PARPBP PCNA-interacting partner, Homo sapiens

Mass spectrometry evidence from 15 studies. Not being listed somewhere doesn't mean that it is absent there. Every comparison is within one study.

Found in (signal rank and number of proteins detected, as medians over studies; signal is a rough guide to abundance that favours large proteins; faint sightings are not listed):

- testis; rank 1000 of 2000 (1 study)
- WM239A cells; rank 2000 of 7200 (1 study)
- A375 cells; rank 4200 of 9000 (1 study)
- A549 cells; rank 3600 of 6500 (3 studies, 2000 to 4600)
- OCI-Ly1 cells; rank 5000 of 7900 (1 study)
- MM.1S cells; rank 5800 of 8300 (1 study)
- embryonic stem cells; rank 6000 of 8900 (1 study)

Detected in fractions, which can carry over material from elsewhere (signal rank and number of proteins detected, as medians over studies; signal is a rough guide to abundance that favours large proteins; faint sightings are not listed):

- fetal cortex cerebroids, soluble ECM fraction; rank 67 of 2800 (1 study)
- fetal cortex cerebroids, insoluble extracellular matrix fraction; rank 560 of 2500 (1 study)

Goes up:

- full-thickness skin biopsies from leg wounds of healthy older adults | 2 days after wounding vs 1 day after wounding | 8.5-fold (n=14)
- full-thickness skin biopsies from leg wounds of healthy older adults | 7 days after wounding vs 1 day after wounding | 3.2-fold (n=14)

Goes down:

- human ALL-SIL T-cell acute lymphoblastic leukemia cells | triciribine (6 h) vs DMSO (6 h) | 1.3-fold (n=4)
- embryoid bodies differentiated from human HS980 embryonic stem cells vs human HS980 embryonic stem cells | embryoid body differentiation vs undifferentiated stem cells | 1.4-fold (n=3)
- human HEK cells with inducible His-tagged SPG7 | doxycycline-induced SPG7 E409Q vs uninduced (DMSO) | 1.6-fold (n=5)
- formalin-fixed paraffin-embedded testis biopsies from men with azoospermia | Sertoli cell only syndrome vs obstructive azoospermia with normal spermatogenesis | 2.4-fold (n=9)

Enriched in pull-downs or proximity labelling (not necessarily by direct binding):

- avidin pull-downs of clicked proteomes from human A549 cells | STA-181 probe vs DMSO | 2.3-fold (n=4)

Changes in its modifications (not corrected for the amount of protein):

- S154 phosphorylation (Q9NWS1): human BL-2 Burkitt lymphoma cells | 30 min anti-IgM stimulation vs unstimulated, both with DMSO solvent | 1.6-fold higher (n=2)
- T153 phosphorylation (Q9NWS1): human DLD-1 cells | 10% serum (10 min) vs untreated | 6.2-fold higher (n=4)